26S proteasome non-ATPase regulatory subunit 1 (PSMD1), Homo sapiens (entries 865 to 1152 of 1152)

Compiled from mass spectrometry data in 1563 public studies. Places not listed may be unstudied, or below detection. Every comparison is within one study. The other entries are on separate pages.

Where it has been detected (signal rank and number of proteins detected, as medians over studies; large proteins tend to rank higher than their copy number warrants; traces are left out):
  occipital artery | rank 1800 of 4200 (1 study)
  alveolar type 2 epithelial cells | rank 1400 of 2600 (1 study)
  thyroid | rank 1200 of 1900 (1 study)
  motor cortex | rank 1600 of 3000 (1 study)
  lung adenocarcinoma cells | rank 2400 of 7100 (2 studies, 1200 to 3700)
  temporal artery | rank 1900 of 4200 (1 study)
  NUGC-4 cells | rank 1400 of 2300 (1 study)
  myocardium | rank 1600 of 2800 (1 study)
  medulla oblongata | rank 1600 of 2900 (1 study)
  small airway | rank 1600 of 2600 (1 study)
  mammary xenograft tumor (Homo sapiens with Mus musculus) | rank 3100 of 8100 (1 study)
  rectal cancer | rank 2700 of 4000 (1 study)

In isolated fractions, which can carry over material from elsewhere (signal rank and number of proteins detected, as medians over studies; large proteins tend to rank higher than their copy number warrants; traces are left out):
  fibroblasts, cytosol (Homo sapiens with Murine respirovirus) | rank 100 of 5900 (1 study)
  fibroblasts, cytosol | rank 100 of 6100 (1 study)
  fetal cortex cerebroids, insoluble extracellular matrix fraction | rank 79 of 2500 (1 study)
  iPSC-derived cortical neurons, insoluble fraction | rank 92 of 3200 (1 study)
  melanoma cells, 40S ribosomal subunits | rank 46 of 460 (1 study)
  Huh7 cells, cytoplasm | rank 180 of 5700 (1 study)
  HEK293T cells, microsomes | rank 190 of 6400 (1 study)
  MDA-MB-231 cells, sheddome supernatant | rank 120 of 2100 (1 study)
  HCT116 cells, cytoplasm | rank 150 of 3000 (2 studies, 84 to 210)
  iPSC-derived motor neurons, synaptosomes | rank 160 of 3300 (1 study)
  K562 cells, NP-40-soluble fraction | rank 240 of 5400 (1 study)
  HEK293T cells, FUS droplets | rank 160 of 2400 (1 study)
  red blood cells, membranes | rank 110 of 1100 (1 study)
  HIPEC cells, extracellular vesicles (Homo sapiens with Human betaherpesvirus 5) | rank 170 of 2300 (1 study)
  MT-2 cells, culture medium (Homo sapiens with human T-lymphotropic virus 1) | rank 100 of 830 (1 study)
  breast adipose tissue, extracellular vesicles | rank 180 of 2300 (1 study)
  pancreatic cancer cell lines, nucleus | rank 210 of 2800 (1 study)
  Expi293F cells, extracellular vesicles | rank 210 of 2900 (1 study)
  HEK293 cells, soluble fraction | rank 260 of 4300 (1 study)
  HEK293T cells, extracellular vesicles | rank 190 of 2100 (3 studies, 180 to 500)
  breast fibroblasts, extracellular vesicles | rank 140 of 1100 (1 study)
  DiFi cells, extracellular nanoparticles | rank 150 of 1300 (1 study)
  fibroblasts, nucleus | rank 360 of 6600 (1 study)
  HEK293 cells, cytosol | rank 210 of 2200 (2 studies, 200 to 210)
  C-33 A cells, cytoplasm | rank 220 of 2300 (1 study)
  fibroblasts, nucleus (Homo sapiens with Murine respirovirus) | rank 380 of 6600 (1 study)
  SUIT-2 cells, culture medium | rank 220 of 1900 (1 study)
  HIPEC cells, extracellular vesicles | rank 240 of 2200 (1 study)
  pancreatic cancer cell lines, culture medium | rank 340 of 4100 (1 study)
  MDA-MB-468 cells, culture medium | rank 260 of 2400 (1 study)
  brain microvascular endothelial cells, extracellular vesicles | rank 250 of 2200 (2 studies, 180 to 320)
  endothelial cells, extracellular vesicles | rank 180 of 1100 (1 study)
  HCT116 cells, nucleus | rank 320 of 3500 (3 studies, 43 to 1200)
  HEK293F cells, cytosol | rank 290 of 2900 (1 study)
  cancer-associated fibroblasts, culture medium | rank 350 of 4100 (1 study)
  K562 cells, lysosomal insoluble fraction | rank 320 of 3600 (1 study)
  MCF-7 cells, extracellular vesicles | rank 250 of 2000 (2 studies, 210 to 280)
  HEK293F cells, cytoplasm | rank 420 of 5700 (1 study)
  P493-6 cells, membranes | rank 290 of 2700 (1 study)
  colorectal cancer cell lines, culture medium | rank 360 of 4100 (1 study)
  MIHA cells, extracellular vesicles | rank 240 of 1800 (1 study)
  lung cancer cell lines, culture medium | rank 360 of 4100 (1 study)
  HEK293 cells, culture medium | rank 280 of 2500 (1 study)
  KE-37 cells, centrosomes | rank 310 of 3000 (1 study)
  HEK293T cells, REEP5-positive ER membrane vesicles | rank 350 of 3700 (1 study)
  fibroblasts, organelles | rank 470 of 6700 (1 study)
  naive pluripotent stem cells, chromatin | rank 440 of 5600 (1 study)
  MDS-L cells, nucleus | rank 290 of 2400 (1 study)
  HEK293 cells, nucleus | rank 210 of 1200 (1 study)
  HBEC34-KT cells, culture medium | rank 430 of 5000 (1 study)
  fibroblasts, organelles (Homo sapiens with Murine respirovirus) | rank 490 of 6700 (1 study)
  virions (Zaire ebolavirus with Homo sapiens) | rank 350 of 3300 (1 study)
  brain microvascular endothelial cells, extracellular vesicles (Homo sapiens with Escherichia coli) | rank 210 of 1200 (1 study)
  MIA PaCa-2 cells, membranes | rank 300 of 2300 (1 study)
  MDA-MB-231 cells, culture medium | rank 330 of 2800 (2 studies, 270 to 390)
  Jurkat cells, extracellular vesicles | rank 350 of 3100 (2 studies, 290 to 400)
  ASC52telo cells, extracellular vesicles | rank 380 of 3700 (1 study)
  RL95-2 cells, extracellular vesicles | rank 240 of 1400 (1 study)
  virions (Human betaherpesvirus 5 with Homo sapiens) | rank 320 of 2300 (2 studies, 290 to 350)
  HNSCC cell lines, culture medium | rank 370 of 3000 (1 study)
  MHCC97L cells, extracellular vesicles | rank 260 of 1500 (1 study)
  engineered vascular tissue, ECM-enriched extract (guanidine) | rank 620 of 7800 (1 study)
  fetal cortex cerebroids, cellular CHAPS-soluble fraction | rank 370 of 2700 (1 study)
  kidney organoids, extracellular matrix | rank 430 of 3500 (1 study)
  glioblastoma cells, culture medium | rank 350 of 2300 (2 studies, 320 to 370)
  SH-SY5Y cells, extracellular neuromelanin-like granules | rank 310 of 1900 (1 study)
  IMR-90 cells, soluble fraction | rank 620 of 7100 (1 study)
  engineered vascular tissue, soluble extract | rank 670 of 8100 (1 study)
  myotubes, culture medium | rank 370 of 2500 (1 study)
  kidney organoids, cellular fraction | rank 480 of 4100 (1 study)
  LAPC-4 cells, extracellular vesicles | rank 570 of 5600 (1 study)
  Ewing sarcoma xenograft tumors, plasma membrane (Homo sapiens with Mus musculus) | rank 330 of 1800 (1 study)
  MHCCLM3 cells, extracellular vesicles | rank 290 of 1500 (1 study)
  HCT116 cells, extracellular vesicles | rank 330 of 1800 (1 study)
  primary NK cells, extracellular vesicles | rank 330 of 1700 (1 study)
  pancreatic stellate cells, culture medium | rank 360 of 2100 (1 study)
  angular gyrus, Sarkosyl-soluble fraction | rank 500 of 4000 (1 study)
  spinal cord, synaptoneurosomes | rank 590 of 5500 (1 study)
  K562 cells, extracellular vesicles | rank 330 of 1700 (2 studies, 290 to 370)
  liver, microsomes | rank 500 of 3800 (1 study)
  PC-3 cells, membranes | rank 560 of 4600 (1 study)
  foreskin fibroblasts, nucleus | rank 550 of 4500 (1 study)
  MEG-01 cells, secretome | rank 400 of 2300 (1 study)
  AMO-1 cells, cell surface | rank 480 of 3300 (3 studies, 390 to 770)
  MIA PaCa-2 cells, culture medium | rank 430 of 2600 (2 studies, 360 to 500)
  pancreatic cancer cell lines, cell surface | rank 520 of 3600 (1 study)
  trophectoderm stem cells, nanovesicles | rank 390 of 2100 (1 study)
  MDA-MB-231 cells, cytosol | rank 560 of 4200 (1 study)
  cerebral cortex, synaptoneurosomes | rank 640 of 5400 (1 study)
  BLaER1 cells, chromatin | rank 600 of 4800 (1 study)
  AC16 cells, extracellular vesicles | rank 390 of 2000 (1 study)
  16HBE14o- cells, microvesicles | rank 540 of 3800 (1 study)
  vascular smooth muscle cells, extracellular vesicles | rank 440 of 2300 (2 studies, 170 to 700)
  RKO cells, culture medium | rank 430 of 2200 (1 study)
  SW480 cells, extracellular vesicles | rank 410 of 2000 (1 study)
  PANC-1 cells, culture medium | rank 490 of 2800 (1 study)
  LNCaP cells, extracellular vesicles | rank 580 of 3800 (1 study)
  DOK cells, migrasomes | rank 450 of 2300 (1 study)
  HEK293 cells, polysome fractions 9-10 | rank 520 of 2900 (1 study)
  metastatic melanoma tissue, extracellular vesicles | rank 760 of 6000 (1 study)
  SK-OV-3 cells, extracellular vesicles | rank 330 of 1200 (1 study)
  PANC-1 cells, extracellular vesicles | rank 510 of 2500 (1 study)
  U2OS cells, microtubule-enriched residue | rank 540 of 2800 (1 study)
  PC-3 cells, extracellular vesicles | rank 620 of 3600 (1 study)
  bronchoalveolar lavage fluid, depleted of abundant proteins | rank 430 of 1700 (1 study)
  K562 cells, lysosomes | rank 650 of 3700 (1 study)
  BEAS-2B cells, cytoplasm | rank 660 of 3800 (1 study)
  fetal cortex cerebroids, soluble ECM fraction | rank 580 of 2800 (1 study)
  Huh7 cells, culture medium | rank 420 of 1400 (1 study)
  brain microvascular endothelial cells, culture medium | rank 450 of 1700 (1 study)
  MM.1S cells, cell surface | rank 610 of 2900 (1 study)
  SiHa cells, cytoplasm | rank 530 of 2200 (1 study)
  cerebral cortex, microvessels | rank 890 of 6100 (1 study)
  HCT116 cells, culture medium | rank 560 of 2400 (2 studies, 470 to 660)
  trophectoderm stem cells, extracellular vesicles | rank 550 of 2300 (1 study)
  LS1034 cells, culture medium | rank 870 of 5700 (1 study)
  iPSC-derived astrocytes, extracellular vesicles (Homo sapiens with JC polyomavirus) | rank 710 of 3600 (1 study)
  pancreatic ductal adenocarcinoma cells, secretome | rank 660 of 3100 (1 study)
  HEK293F cells, nucleus | rank 860 of 5100 (1 study)
  16HBE14o- cells, microvesicles (Homo sapiens with Mycobacteroides abscessus) | rank 810 of 4500 (1 study)
  HEK293F cells, sucrose cushion pellet | rank 540 of 2000 (1 study)
  RPE1 cells, chromatin | rank 820 of 4600 (1 study)
  LoVo cells, extracellular vesicles | rank 560 of 2000 (1 study)
  retinal pigment epithelium, mitochondria-enriched fraction | rank 810 of 4100 (1 study)
  apoptotic bodies, extracellular vesicles | rank 600 of 2200 (1 study)
  plasma cells, cell surface | rank 770 of 3500 (1 study)
  SH-SY5Y cells, mitochondria | rank 700 of 3000 (1 study)
  MOLM-14 cells, extracellular vesicles | rank 690 of 2800 (1 study)
  Caco-2 cells, culture medium | rank 580 of 2000 (1 study)
  U937 cells, culture medium | rank 600 of 2100 (1 study)
  foreskin fibroblasts, cytoplasm | rank 1000 of 5900 (1 study)
  MDA-MB-231 cells, nucleus | rank 910 of 4600 (1 study)
  HUVEC, culture medium | rank 750 of 3100 (1 study)
  HEK293 cells, polysome fractions 11-20 | rank 640 of 2300 (1 study)
  HCT116 cells, membranes | rank 750 of 3100 (2 studies, 590 to 920)
  IMR-90 cells, insoluble fraction | rank 1200 of 7300 (1 study)
  KM12L4a cells, culture medium | rank 720 of 2700 (1 study)
  iPSC-derived cardiac fibroblast matrix, decellularized extracellular matrix | rank 1100 of 5700 (1 study)
  iPSC-derived astrocytes, culture medium | rank 800 of 3100 (1 study)
  iPSC-derived astrocytes, extracellular vesicles | rank 880 of 3600 (1 study)
  PNT2 cells, membranes | rank 840 of 3000 (1 study)
  KG-1a cells, SMA-resistant membranes | rank 790 of 2700 (1 study)
  nasal epithelial cells, mucus | rank 970 of 4000 (1 study)
  bronchial epithelial cells, mucus | rank 980 of 4000 (1 study)
  retina, RIPA buffer extract | rank 1000 of 4600 (1 study)
  SW480 cells, culture medium | rank 950 of 3700 (2 studies, 610 to 1300)
  SHEP21N cells, membranes | rank 890 of 3200 (1 study)
  U2OS cells, nucleus | rank 890 of 3100 (1 study)
  hippocampus, RIPA buffer extract | rank 1000 of 4200 (1 study)
  neuroblastoma xenograft, plasma membrane | rank 1100 of 4300 (1 study)
  hippocampus, lysis buffer extract | rank 1100 of 4300 (1 study)
  white matter, extracellular vesicles | rank 1000 of 3500 (1 study)
  U2OS cells, mitochondria-enriched membranes | rank 1100 of 3900 (1 study)
  A549 cells, late endosomes (Homo sapiens with Influenza A virus) | rank 1500 of 7200 (1 study)
  NB-EBC1 cells, plasma membrane | rank 1300 of 5000 (1 study)
  rhabdomyosarcoma cells, membranes | rank 1200 of 4500 (1 study)
  A549 cells, early endosomes (Homo sapiens with Influenza A virus) | rank 1600 of 7400 (1 study)
  NBL-S cells, plasma membrane | rank 1300 of 4800 (1 study)
  angular gyrus, sarkosyl-insoluble fraction | rank 1700 of 7500 (1 study)

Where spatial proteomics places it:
  proteasome | U2OS cells, Flp-In 293 cells, HEK293 cells, iPSC-CMs, CFBE41o- cells, A549 cells

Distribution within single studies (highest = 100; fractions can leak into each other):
  liver sinusoidal endothelial cells 100, hepatic stellate cells 90, hepatocytes 74, Kupffer cells 42
  RKO cells 100, induced pluripotent stem cells 70, HT-29 cells 42
  KOPN-8 cells cell surface 100, BV-173 cells cell surface 83, SUP-B15 cells cell surface 75, REH cells cell surface 51, down to SEM cells cell surface 34
  OCI-AML5 cells 100, U-937 cells 97, KG-1a cells 94, KG-1 cells 94, down to ME-1 cells 42
  fractions of trophectoderm stem cells: whole 100, extracellular vesicles 48, nanovesicles 44
  SW1990 cells 100, PANC-1 cells 81, HPAC cells 78, AsPC-1 cells 62, down to Panc 10.05 cells 47
  Huh-6 cells 100, PLC/PRF/5 cells 93, HLF cells 93, HepG2 cells 83, down to PH5CH-LTm cells 48
  PANC-1 and stellate cell co-culture 100, PANC-1 cells 97, pancreatic stellate cells 14
  fractions of neural stem cells: cytosol 100, whole 87, nucleus 29
  fractions of HEK293T cells: microsomes 100, whole 55, SEC61b-positive ER membrane vesicles 47
  fractions of MDA-MB-231 cells: blebbisomes 100, small extracellular vesicles 71, motile vesicles 62, large extracellular vesicles 41

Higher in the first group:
  human 22Rv1 prostate cancer cells | PeS-9 (4 µM, 48 h) vs DMSO vehicle | 1.9-fold (n=3)
  3D intestinal tissue model of human colon | Entamoeba histolytica infection vs uninfected | quantified only in infected (n=3)
  primary B cells isolated from human peripheral blood and cultured | EBV infection (4 days) vs uninfected | 1.3-fold (n=3)
  primary B cells isolated from human peripheral blood and cultured | EBV infection (14 days) vs uninfected | 1.3-fold (n=3)
  primary B cells isolated from human peripheral blood and cultured | EBV infection (28 days) vs uninfected | 1.3-fold (n=3)
  human Calu-3 cells | SARS-CoV-2 infection (24 h) vs mock | 1.4-fold (n=3)
  human cerebral organoids derived from stem cells | day 120 vs day 0 of differentiation | 1.3-fold (n=4)
  extracellular vesicles isolated from the interstitium of human colon tissue | colon tumour vs non-tumour mucosa | 2.2-fold (n=10)
  crude chromatin fraction of human HEK293 cells | heat shock vs control | 3.4-fold (n=3)
  crude chromatin fraction of human HEK293 cells | heat shock followed by recovery vs control | 2.5-fold (n=3)
  urea-soluble insoluble fraction of human HEK293 cells transfected with huntingtin exon 1 constructs | Httex1 72Q-GFP vs GFP alone | 8.8-fold (n=3)
  human HEK293T cells | MG132 vs DMSO in complete medium | 1.5-fold (n=4)
  human HEK293T cells | MG132 vs DMSO in cysteine-free medium | 1.7-fold (n=4)
  human HL-60 cells | ATRA (10 µM, 72 h) vs no ATRA, wild type | 2-fold (n=2)
  human imBMEP-A immortalized bone marrow erythroid progenitor cells | day 7 vs day 0 of differentiation | 1.5-fold (n=8)
  immortalized human KM155C25 skeletal muscle satellite cells | differentiation day 4 (96 h) vs proliferating myoblasts (day -1) | 1.3-fold (n=3)
  fresh-frozen tumour tissue from patients with liver or bile duct cancers | hepatocellular carcinoma vs intrahepatic cholangiocarcinoma on normal liver | 3.5-fold (n=6)
  primary human myotubes differentiated in culture from skeletal muscle myoblasts in serum-free medium | IGF1 supplementation vs none, day 5 of differentiation | 1.9-fold (n=4)
  primary human myotubes differentiated in culture from skeletal muscle myoblasts in serum-free medium | IGF1 supplementation vs none, day 7 of differentiation | 1.8-fold (n=4)
  primary human myotubes differentiated in culture from skeletal muscle myoblasts in serum-free medium | IGF1 supplementation vs none, day 8 of differentiation | 1.8-fold (n=4)
  primary human myotubes differentiated in culture from skeletal muscle myoblasts in serum-free medium | IGF1 supplementation vs none, day 9 of differentiation | 2-fold (n=4); this study has 3 more such comparisons
  full-thickness skin biopsies from leg wounds of healthy older adults | 2 days after wounding vs 1 day after wounding | 1.3-fold (n=14)
  full-thickness skin biopsies from leg wounds of healthy older adults | 7 days after wounding vs 1 day after wounding | 1.4-fold (n=14)
  chromatin fraction of human U2OS ARH3 knockout cells | olaparib vs DMSO, both ARH3 knockout with 90 min H2O2 | 1.8-fold (n=4)

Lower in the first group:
  human bone marrow-derived mesenchymal stromal cells expanded in culture | adipogenic differentiation (14 days) vs undifferentiated | 1.7-fold (n=5)
  human neocortex-derived neuroepithelial stem cell cultures | 120 days of differentiation vs undifferentiated stem cells | 1.5-fold (n=2)
  human induced pluripotent stem cells undergoing hepatogenic differentiation | day 12 of hepatogenic differentiation vs day 0 undifferentiated | 2-fold (n=4)
  human induced pluripotent stem cells undergoing hepatogenic differentiation | day 12 of HC3X differentiation vs day 0 undifferentiated | 1.6-fold (n=4)
  human HMC3 microglial cells | narciclasine (24 h) vs DMSO | 1.6-fold (n=3)
  human hiPSC-derived Ngn2-induced neurons vs human hiPSCs | Ngn2-induced neurons (18 days) vs hiPSCs | 1.6-fold (n=2)
  human induced pluripotent stem cells 201B7 vs human dermal fibroblasts HDF1388 in culture | iPSC 201B7 vs parental dermal fibroblasts | 38-fold (n=3)
  human Ff-I01 iPSCs differentiated into hepatocyte-like cells in 2D culture | day 11 of differentiation vs day 0 iPSCs | 1.5-fold (n=3)
  human Ff-I01 iPSCs differentiated into hepatocyte-like cells in 2D culture | day 13 of differentiation vs day 0 iPSCs | 1.8-fold (n=3)
  human Ff-I01 iPSCs differentiated into hepatocyte-like cells in 2D culture | day 17 of differentiation vs day 0 iPSCs | 2.1-fold (n=2)
  human Ff-I01 iPSCs differentiated into hepatocyte-like cells in 2D culture | day 21 of differentiation vs day 0 iPSCs | 1.5-fold (n=3)
  WHO grade I meningioma tumour tissue from patients | formalin-fixed paraffin-embedded vs fresh frozen preservation | 1.7-fold (n=8)
  human SKOV3 ovarian cancer cells | PIK3R2 siRNA vs nonspecific siRNA | 1.6-fold (n=3)
  formalin-fixed paraffin-embedded testis biopsies from men with azoospermia | Sertoli cell only syndrome vs obstructive azoospermia with normal spermatogenesis | 2.5-fold (n=9)
  culture supernatant of human THP-1 cells | TNF plus cycloheximide (24 h) vs before treatment | 2.3-fold (n=4)
  human U251 glioblastoma cells under continuous temozolomide treatment | temozolomide for 6 days vs untreated | 1.9-fold (n=5)

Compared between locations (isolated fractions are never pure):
  guanidine-HCl extracts of thoracic aortic aneurysm tissue from patients | anion exchange early peak vs protein extract | 3-fold higher (n=3)
  extracellular vesicles isolated by density gradient from postmortem brain tissue of individuals with Alzheimer's disease | density fraction 4 (endo-lysosomal-enriched EVs) vs fraction 1 (plasma membrane-enriched EVs) | 1.6-fold higher (n=8)
  Homo sapiens cardiac progenitor cells extracellular vesicles | P1 subpopulation vs unfractionated bulk sEVs | 1.7-fold lower (n=4)
  Homo sapiens CD4+ T cells | nucleus vs cytosol, resting cells | 3.2-fold lower (n=3)
  Homo sapiens CD4+ T cells | membrane/organelle fraction vs cytosol, resting cells | 2-fold lower (n=3)
  Homo sapiens | CD8+ T cells vs B cells | 1.9-fold higher (n=4)
  Homo sapiens cultured cells | nucleus vs cytoplasm in mock-infected cells | 4.2-fold lower (n=4)
  conditioned medium of human DiFi colorectal cancer cells | supermeres vs extracellular vesicle pellet, 2D culture | 6-fold lower (n=3)
  conditioned medium of human DiFi colorectal cancer cells | supermeres vs extracellular vesicle pellet, 3D culture | 29-fold lower (n=3)
  Homo sapiens foreskin fibroblasts | nuclear vs cytoplasmic fraction, mock-infected | 2.7-fold higher (n=3)
  Homo sapiens HEK293F cells | nuclear fraction vs cytoplasmic fraction | 1.9-fold lower (n=4)
  human HEK293T cells expressing cleavable epitope-tagged REEP5 | microsomes vs cell lysate | 1.5-fold higher (n=3)
  human HEK293T cells expressing cleavable epitope-tagged SEC61b | microsomes vs cell lysate | 1.5-fold higher (n=3)
  Homo sapiens | HT-29 cells vs iPSCs | 1.6-fold lower (n=3)
  Homo sapiens | hiPS cells vs HEK293 cells, both carrying inducible KRAB-dCas9 | 1.6-fold higher (n=3)
  Homo sapiens | low-density vs normal-density neutrophils, both from G-CSF-treated donors | 1.8-fold higher (n=6)
  human neural stem cells | nucleus vs whole cell input | 2.8-fold lower (n=4)
  human neural stem cells | nucleus vs cytosol | 3.3-fold lower (n=4)
  Homo sapiens | PC3 vs 22RV1 cells, both vehicle controls in full medium | 2.7-fold higher (n=2)
  Homo sapiens | RKO cells vs iPSCs | 1.4-fold higher (n=3)
  human SW480 colorectal cancer cells | small extracellular vesicles vs cell lysate | 3.5-fold lower (n=3)
  human SW480 colorectal cancer cells | large extracellular vesicles vs cell lysate | 2.8-fold lower (n=3)
  human SW480 colorectal cancer cells | small membrane-bound remnants vs cell lysate | 1.9-fold higher (n=3)
  human SW620 colorectal cancer cells | small extracellular vesicles vs cell lysate | 4-fold lower (n=3)
  human SW620 colorectal cancer cells | large extracellular vesicles vs cell lysate | 6.1-fold lower (n=3)
  Homo sapiens trophectoderm stem cells | extracellular vesicles vs whole cell lysate | 2-fold lower (n=6)

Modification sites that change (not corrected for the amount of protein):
  K310 acetylation (Q99460): human HAP1 cells | HDAC3 knockout with catalytically inactive HDAC3 vs wild type | 1.5-fold higher (n=3)
  S296 phosphorylation (Q99460): human MIA PaCa-2 pancreatic cancer cells | MRTX1257 (24 h) vs DMSO | 2.6-fold higher (n=4)
  S296 phosphorylation (Q99460): human PANC-1 pancreatic carcinoma cells | vvDD-IL2 vaccinia virus infection vs mock | 1.9-fold higher (n=4)
  S315 phosphorylation (Q99460): human MIA PaCa-2 pancreatic cancer cells | MRTX1257 (24 h) vs DMSO | 1.4-fold higher (n=4)
  S315 phosphorylation (Q99460): human OE19 oesophageal adenocarcinoma cells | lapatinib (2 h) vs DMSO | 6.8-fold higher (n=3)
  S315 phosphorylation (Q99460): human OVCAR5 ovarian cancer cells | cisplatin for 24 h vs untreated, V5 control cells | 2.2-fold higher (n=4)
  S315 phosphorylation (Q99460): human OVCAR5 ovarian cancer cells | cisplatin for 24 h vs untreated, V5-CT45 cells | 2.8-fold higher (n=4)
  S315 phosphorylation (Q99460): differentiated human SGBS adipocytes at day 12 | 2 µM rosiglitazone vs solvent control | 1.5-fold higher (n=4)
  S315 phosphorylation (Q99460): human pluripotent stem cells differentiating into cerebral organoids | 8 days vs 0 min of differentiation | 1.4-fold higher (n=4)
  S834 phosphorylation (Q99460): human BL-2 Burkitt lymphoma cells | 30 min anti-IgM stimulation vs unstimulated, both with DMSO solvent | 2.3-fold higher (n=2)
  S907 phosphorylation (Q99460): human DLD-1 cells | 10% serum (10 min) vs untreated | 120-fold higher (n=4)
  T270 phosphorylation (Q99460): differentiated human SGBS adipocytes at day 12 | 2 µM rosiglitazone vs solvent control | quantified only in rosiglitazone (n=4)
  T270 phosphorylation (Q99460): differentiated human SGBS adipocytes at day 12 vs human SGBS preadipocytes | differentiated adipocytes (solvent) vs preadipocytes | quantified only in preadipocytes (n=4)
  T273 phosphorylation (Q99460): human 5637 bladder cancer cells | hypoxia and glucose deprivation vs normoxia and glucose-replete | 2.1-fold higher (n=3)
  T273 phosphorylation (Q99460): FACS-sorted erythroid cells from in vitro differentiation of human CD34+ hematopoietic stem and progenitor cells | orthochromatic stage vs polychromatophilic stage | 2.7-fold higher (n=4)
  T273 phosphorylation (Q99460): human NCI-H358 lung cancer cells | MRTX1257 (72 h) vs DMSO | 1.3-fold lower (n=4)
  T273 phosphorylation (Q99460): human HCT116 cells | Salmonella infection (30 min) vs uninfected | 1.8-fold higher (n=3)
  T273 phosphorylation (Q99460): human HCT116 cells | Salmonella infection (2 h) vs uninfected | 1.7-fold higher (n=3)
  T273 phosphorylation (Q99460): human Jurkat T cells | activation for 18 h vs unstimulated | 3-fold higher (n=3)
  T273 phosphorylation (Q99460): human MM.1S multiple myeloma cells | 18 nM carfilzomib (24 h) vs DMSO | 7.3-fold higher (n=3)
  T273 phosphorylation (Q99460): primary human monocyte-derived macrophages differentiated in vitro from blood CD14+ monocytes | M2a (M-CSF, then IL-4 and IL-13) vs M1 (GM-CSF, then LPS and IFN-γ) | 2.9-fold lower (n=4)
  T273 phosphorylation (Q99460): human OVCAR5 ovarian cancer cells | cisplatin for 24 h vs untreated, V5 control cells | 1.7-fold lower (n=4)
  T273 phosphorylation (Q99460): human OVCAR5 ovarian cancer cells | cisplatin for 24 h vs untreated, V5-CT45 cells | 2.3-fold lower (n=4)
  T273 phosphorylation (Q99460): human retinal pigment epithelial cells | USP7 inhibitor (2 h) vs untreated | 2.2-fold higher (n=3)
  T273 phosphorylation (Q99460): human retinal pigment epithelial cells | USP7 inhibitor (4 h) vs untreated | 2.9-fold higher (n=2)
  T273 phosphorylation (Q99460): human retinal pigment epithelial cells | okadaic acid vs untreated | 1.5-fold higher (n=3)
  T273 phosphorylation (Q99460): human RPE1 epithelial cells | DYRK1B-SFB overexpression (doxycycline, 36 h) vs DYRK1B control line | 1.9-fold lower (n=2)
  T273 phosphorylation (Q99460): differentiated human SGBS adipocytes at day 12 | 2 µM rosiglitazone vs solvent control | 6.3-fold higher (n=4)
  T273 phosphorylation (Q99460): differentiated human SGBS adipocytes at day 12 vs human SGBS preadipocytes | differentiated adipocytes (solvent) vs preadipocytes | 3-fold lower (n=4)
  T273 phosphorylation (Q99460): CMAS knockout THP-1 macrophages stimulated with LPS | lipid-tethered Siglec-9 glycopolypeptide vs vehicle, both with LPS for 5 min | 2.3-fold higher (n=3)
  T303 phosphorylation (Q99460): human pluripotent stem cells differentiating into cerebral organoids | 8 days vs 0 min of differentiation | 1.4-fold higher (n=4)
  T311 phosphorylation (Q99460): human OE19 oesophageal adenocarcinoma cells | lapatinib (2 h) vs DMSO | 6.6-fold higher (n=3)
  T311 phosphorylation (Q99460): human OVCAR5 ovarian cancer cells | cisplatin for 24 h vs untreated, V5 control cells | 3.3-fold higher (n=4)
  T311 phosphorylation (Q99460): human OVCAR5 ovarian cancer cells | cisplatin for 24 h vs untreated, V5-CT45 cells | 3.2-fold higher (n=4)
  T311 phosphorylation (Q99460): human pluripotent stem cells differentiating into cerebral organoids | 8 days vs 0 min of differentiation | 1.5-fold higher (n=4)
  T311 and/or S315 phosphorylation (Q99460): human foreskin fibroblast HFF-1 cells | monkeypox virus infection (24 h) vs mock | 1.5-fold higher (n=5)
  T311 and/or S315 phosphorylation (Q99460): human U251 glioblastoma cells | 10 µM ALGERNON (72 h) vs untreated | 2.3-fold lower (n=4)
  T830 phosphorylation (Q99460): human BL-2 Burkitt lymphoma cells | 30 min anti-IgM stimulation vs unstimulated, both with DMSO solvent | 1.9-fold higher (n=2)
  T830 phosphorylation (Q99460): human PANC-1 pancreatic carcinoma cells | vvDD-IL2 vaccinia virus infection vs mock | 1.5-fold lower (n=4)